Lipids of the near-term fetal sheep right ventricle (positive-mode LC-MS)

Right ventricle tissue was taken from sheep fetuses at gestational day 142, shortly before normal term, and lipids were extracted and profiled by normal-phase LC-MS in positive ion mode. Before birth the heart relies mainly on glucose and lactate for energy and switches toward burning fatty acids after delivery. Positive mode favours choline-containing phospholipids, triglycerides, sphingomyelins and acylcarnitines.

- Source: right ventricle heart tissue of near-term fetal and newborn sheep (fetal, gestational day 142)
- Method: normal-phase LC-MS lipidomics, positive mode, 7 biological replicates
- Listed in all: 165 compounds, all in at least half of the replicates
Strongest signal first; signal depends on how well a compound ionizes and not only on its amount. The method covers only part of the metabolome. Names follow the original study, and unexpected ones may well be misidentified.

PC 16:0_18:1; PC 18:1_18:1; TG 16:0_18:1_18:1; PC 18:0_18:1; TG 18:1_18:1_18:1; TG 16:0_16:0_18:1; PC P-16:0/18:1; TG 16:0_18:1_20:1; TG 16:0_18:0_18:1; SM 18:1;O2/18:0; PC 16:0_20:4; PC 16:0_18:2; TG 16:0_16:1_18:1; Coenzyme Q10; SM 18:1;O2/16:0; PC 16:0_16:0; PC 16:0_16:1; PE P-16:0/20:4; TG 16:1_18:1_18:1.
SM 18:1;O2/24:1; TG 14:0_16:0_18:1; TG 16:0_16:0_16:0; PE P-16:0/18:1; PC 18:0_20:4; PC 16:0_22:5; PE P-18:0/20:4; TG 16:0_16:0_18:0; PE 36:1; PE 18:0_20:4; PC O-16:0/20:4; TG 18:0_18:0_18:1; SM 18:1;O2/22:0; LPC 16:0; TG 14:0_16:0_16:0; PC 17:0_18:1; TG 16:0_18:1_20:3; TG 15:0_16:0_16:0; PE P-16:0/20:3.
PC P-18:1/20:4; PC 15:0_18:1; PC P-18:1/18:1; TG 15:0_16:0_18:1; PE P-18:1/20:3; TG 16:0_16:1_16:1; PE 36:2; SM 18:1;O2/20:0; TG 18:1_18:1_20:1; TG 16:0_18:0_18:0; PC 18:0_20:3; TG 16:0_17:1_18:1; TG 12:0_16:0_18:1; PE 18:0_20:3; PC P-16:0/18:2; SM 18:1;O2/24:0; TG 16:0_17:0_18:1; PE 17:0_17:1; PE P-18:1/18:1.
TG 18:0_18:1_20:3; TG O-16:0_16:0_18:1; TG 17:0_18:1_18:1; LPC 18:1; TG 17:0_17:0_19:0; PE 18:0_22:6; TG 18:0_18:1_20:1; PE P-18:0/18:1; TG O-18:1_16:0_18:1; TG 16:1_16:1_18:1; PC P-18:1/20:3; PC P-16:0/16:0; PC 16:0_22:6; PE P-16:0/22:6; TG 16:0_18:1_18:2; TG 18:1_18:1_20:3; PC P-16:0/20:3; CL 36:2_36:3; TG 16:0_18:1_20:4.
TG 16:1_18:1_18:2; PC P-16:0/22:6; TG 14:0_14:0_16:0; TG 17:0_18:0_18:1; CL 36:2_36:2; CL 34:2_36:2; PC O-18:0/18:2; TG 16:0_18:3_20:1; PC 18:0_22:5; LPC O-16:1; TG 17:1_18:1_18:1; TG 18:0_18:0_18:0; PI 38:3; PE P-18:0/20:3; PE 18:1_20:4; PE P-16:0/22:3; DG 14:0_14:0; PC 18:1_18:2; CL 34:2_36:3.
LPC 18:0; TG O-18:0_16:0_18:1; PC 16:0_20:3; CL 36:3_36:3; PI 38:4; PE 16:0_20:4; TG 10:0_16:0_18:1; LPE 18:0; TG 17:0_18:1_20:2; PC P-16:0/20:5; TG 18:1_18:1_19:0; TG 18:1_18:1_20:4; TG 16:0_18:1_24:1; TG O-16:1_16:0_18:1; TG 16:0_20:1_22:2; TG O-16:0_16:0_16:0; PE 40:4; PE P-16:0/20:5; PE 20:1_20:4.
TG 14:0_14:0_18:1; TG O-16:1_16:0_16:0; TG O-16:0_18:1_20:1; CAR 8:0; OxLPC 17:2(OO); PE P-18:0/22:5; TG O-16:0_18:1_20:2; TG 18:1_18:1_18:2; OxLPC 19:4(COOH); CAR 10:0; PE 40:3; PE 38:2; PE 34:2; DG 18:1_18:1; PE 36:3; PE 16:1_19:0; PE 38:5; LPE 20:4; PE 38:3.
TG 16:1_18:1_20:2; LPE 18:1; TG 18:1_18:1_24:1; PE 40:5; TG O-18:0_18:0_18:1; TG P-20:1_18:1_18:1; OxLPC 19:5(CHO); PE 38:6; DG 20:5_22:6; PE 18:1_18:1; TG O-16:1_18:1_18:1; PE 17:0_20:4; PE 18:3_19:0; TG O-18:0_18:1_20:1; DG 18:0_18:1; PE 35:2; OxLPC 17:2(Ke); TG O-20:0_16:0_16:0; PE 38:1.
Coenzyme Q9; PE 40:6; PE 16:0_16:1; TG 16:0_16:0_18:3; OxLPC 15:0(COOH); PE 18:2_20:5; CAR 2:0; CAR 4:0;OH; CAR 18:1; CAR 18:0; CAR 16:0; CAR 12:0; CAR 16:0;OH.

Phosphatidylcholines such as PC 16:0_18:1, PC 18:1_18:1 and PC 18:0_18:1 lead the list, together with oleate- and palmitate-rich triglycerides. Coenzyme Q10, the main ubiquinone of mammalian mitochondria, ranks among the more abundant species, as expected for a mitochondria-rich muscle. Acylcarnitines sit at the very bottom.